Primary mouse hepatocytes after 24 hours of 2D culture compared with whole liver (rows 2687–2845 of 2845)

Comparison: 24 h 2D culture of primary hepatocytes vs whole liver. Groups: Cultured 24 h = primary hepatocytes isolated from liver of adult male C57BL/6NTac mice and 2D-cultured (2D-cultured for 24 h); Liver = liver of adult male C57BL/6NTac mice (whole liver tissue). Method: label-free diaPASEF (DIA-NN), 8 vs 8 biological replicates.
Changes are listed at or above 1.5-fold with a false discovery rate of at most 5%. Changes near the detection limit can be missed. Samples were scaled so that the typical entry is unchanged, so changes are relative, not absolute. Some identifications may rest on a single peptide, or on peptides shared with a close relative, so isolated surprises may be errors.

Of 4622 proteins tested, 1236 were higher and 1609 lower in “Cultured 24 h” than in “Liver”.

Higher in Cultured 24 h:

| symbol | fold | same direction in |
| --- | --- | --- |
| Sdf2l1 | 1.6-fold | 8/8 |
| Eps8l2 | 1.6-fold | 8/8 |
| Eif4e | 1.6-fold | 8/8 |
| Slc6a12 | 1.6-fold | 8/8 |
| Kif21a | 1.6-fold | 8/8 |
| Cyp1a2 | 1.6-fold | 8/8 |
| Dnm1l | 1.6-fold | 8/8 |
| Znf593 | 1.6-fold | 8/8 |
| P2rx4 | 1.6-fold | 8/8 |
| Nudt4 | 1.6-fold | 8/8 |
| Pak2 | 1.6-fold | 8/8 |
| Nploc4 | 1.6-fold | 8/8 |
| Ppp4r1 | 1.6-fold | 8/8 |
| Mrpl14 | 1.6-fold | 8/8 |
| Pik3c2a | 1.6-fold | 8/8 |
| Slc38a3 | 1.5-fold | 7/8 |
| Efhd2 | 1.5-fold | 8/8 |
| Rnpep | 1.5-fold | 8/8 |
| Cox7a2 | 1.5-fold | 8/8 |
| Ndufa2 | 1.5-fold | 8/8 |
| Baz1b | 1.5-fold | 8/8 |
| Psmf1 | 1.5-fold | 8/8 |
| Pcbd2 | 1.5-fold | 8/8 |
| Coq4 | 1.5-fold | 8/8 |
| Fkbp4 | 1.5-fold | 8/8 |
| Rab5b | 1.5-fold | 8/8 |
| Taco1 | 1.5-fold | 8/8 |
| Triobp | 1.5-fold | 8/8 |
| Mrpl11 | 1.5-fold | 7/8 |
| Cct3 | 1.5-fold | 8/8 |
| Znf326 | 1.5-fold | 8/8 |
| Eno1 | 1.5-fold | 7/8 |
| Top1 | 1.5-fold | 8/8 |
| Stx5 | 1.5-fold | 8/8 |
| Hsdl2 | 1.5-fold | 8/8 |
| Tbcb | 1.5-fold | 8/8 |
| Hint3 | 1.5-fold | 8/8 |

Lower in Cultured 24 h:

| symbol | fold | same direction in |
| --- | --- | --- |
| Tbca | 1.7-fold | 8/8 |
| Borcs8 | 1.7-fold | 7/8 |
| Rhoc/Rhoa | 1.7-fold | 8/8 |
| Guk1 | 1.7-fold | 8/8 |
| Mrpl12 | 1.7-fold | 8/8 |
| Csrp2 | 1.7-fold | 8/8 |
| Rif1 | 1.7-fold | 6/7 |
| Add1 | 1.7-fold | 8/8 |
| Sri | 1.7-fold | 8/8 |
| Ramac | 1.7-fold | 8/8 |
| Eif2a | 1.7-fold | 8/8 |
| Agfg2 | 1.7-fold | 8/8 |
| Eif4h | 1.7-fold | 7/8 |
| Cd82 | 1.7-fold | 8/8 |
| Atg3 | 1.7-fold | 8/8 |
| Rps12 | 1.7-fold | 8/8 |
| Spen | 1.7-fold | 8/8 |
| Hnrnpf | 1.7-fold | 8/8 |
| Cpd | 1.7-fold | 8/8 |
| Pinx1 | 1.7-fold | 8/8 |
| Vma22 | 1.7-fold | 8/8 |
| Itga5 | 1.7-fold | 8/8 |
| Sec16a | 1.7-fold | 8/8 |
| Pabpc1 | 1.7-fold | 8/8 |
| Psmb9 | 1.7-fold | 8/8 |
| Cops8 | 1.7-fold | 8/8 |
| Ccdc137 | 1.7-fold | 8/8 |
| Zmat2 | 1.7-fold | 7/8 |
| Rrp36 | 1.7-fold | 8/8 |
| Mrps6 | 1.7-fold | 8/8 |
| Tcea3 | 1.7-fold | 8/8 |
| Ebna1bp2 | 1.7-fold | 8/8 |
| Bet1l | 1.7-fold | 8/8 |
| Ag2 | 1.7-fold | 8/8 |
| Rere | 1.7-fold | 7/8 |
| Stx2 | 1.7-fold | 8/8 |
| Bicd2 | 1.7-fold | 7/8 |
| Zc3h14 | 1.7-fold | 8/8 |
| Asah1 | 1.7-fold | 8/8 |
| Nfkbib | 1.7-fold | 8/8 |
| Dlgap4 | 1.7-fold | 8/8 |
| Smim20 | 1.7-fold | 7/7 |
| Stau1 | 1.7-fold | 8/8 |
| Stub1 | 1.7-fold | 8/8 |
| Cc2d1a | 1.7-fold | 8/8 |
| Eloa | 1.7-fold | 8/8 |
| Rnf13 | 1.7-fold | 8/8 |
| Zhx3 | 1.6-fold | 8/8 |
| Eef1akmt1 | 1.6-fold | 8/8 |
| Srrm1 | 1.6-fold | 8/8 |
| Pdzk1 | 1.6-fold | 8/8 |
| Mup3 | 1.6-fold | 8/8 |
| Ndrg2 | 1.6-fold | 7/8 |
| Pacsin3 | 1.6-fold | 8/8 |
| Ncoa3 | 1.6-fold | 8/8 |
| Malsu1 | 1.6-fold | 8/8 |
| Tcf25 | 1.6-fold | 8/8 |
| Hook2 | 1.6-fold | 8/8 |
| Slu7 | 1.6-fold | 8/8 |
| Serpina1c | 1.6-fold | 8/8 |
| Cycs | 1.6-fold | 8/8 |
| Adam17 | 1.6-fold | 8/8 |
| Rbm42 | 1.6-fold | 8/8 |
| Sh3d19 | 1.6-fold | 8/8 |
| Gigyf2 | 1.6-fold | 8/8 |
| Cnot3 | 1.6-fold | 8/8 |
| Brd4 | 1.6-fold | 8/8 |
| Synrg | 1.6-fold | 8/8 |
| Lsm14a | 1.6-fold | 8/8 |
| Gak | 1.6-fold | 8/8 |
| Psmb1 | 1.6-fold | 8/8 |
| Vkorc1 | 1.6-fold | 7/7 |
| Psmb7 | 1.6-fold | 8/8 |
| Nbr1 | 1.6-fold | 8/8 |
| Akap8l | 1.6-fold | 8/8 |
| Cmpk1 | 1.6-fold | 8/8 |
| Casp7 | 1.6-fold | 8/8 |
| Fkbpl | 1.6-fold | 8/8 |
| Erbin | 1.6-fold | 8/8 |
| Dctn6 | 1.6-fold | 7/8 |
| Cpped1 | 1.6-fold | 8/8 |
| Pdzd11 | 1.6-fold | 8/8 |
| Nudt9 | 1.6-fold | 8/8 |
| Gnaq | 1.6-fold | 8/8 |
| Vps37a | 1.6-fold | 8/8 |
| Erp44 | 1.6-fold | 8/8 |
| Iah1 | 1.6-fold | 7/8 |
| Prdx2 | 1.6-fold | 8/8 |
| Uros | 1.6-fold | 8/8 |
| Mrpl42 | 1.6-fold | 8/8 |
| Ppie | 1.6-fold | 8/8 |
| Ppp1r10 | 1.6-fold | 8/8 |
| Lgmn | 1.6-fold | 8/8 |
| Hmg20a | 1.6-fold | 8/8 |
| Mier3 | 1.6-fold | 8/8 |
| Map7d1 | 1.6-fold | 7/8 |
| Cdc37l1 | 1.6-fold | 8/8 |
| Taf7 | 1.6-fold | 8/8 |
| Slc39a7 | 1.6-fold | 8/8 |
| Emd | 1.6-fold | 7/8 |
| Glul | 1.6-fold | 8/8 |
| Cisd2 | 1.6-fold | 7/8 |
| Retreg3 | 1.6-fold | 7/8 |
| Gcsh | 1.5-fold | 8/8 |
| Gcc2 | 1.5-fold | 8/8 |
| Ppig | 1.5-fold | 8/8 |
| Nup42 | 1.5-fold | 8/8 |
| Apoe | 1.5-fold | 8/8 |
| Hnrnpa2b1 | 1.5-fold | 8/8 |
| Lamtor1 | 1.5-fold | 8/8 |
| Gabarapl1 | 1.5-fold | 8/8 |
| Gyg1 | 1.5-fold | 8/8 |
| Coq9 | 1.5-fold | 8/8 |
| Shroom2 | 1.5-fold | 8/8 |
| Med15 | 1.5-fold | 8/8 |
| Mindy1 | 1.5-fold | 8/8 |
| Lemd2 | 1.5-fold | 8/8 |
| Tor1aip1 | 1.5-fold | 8/8 |
| Hcfc1 | 1.5-fold | 8/8 |
| Srsf7 | 1.5-fold | 8/8 |
| Ppp6r1 | 1.5-fold | 8/8 |
| Itgav | 1.5-fold | 8/8 |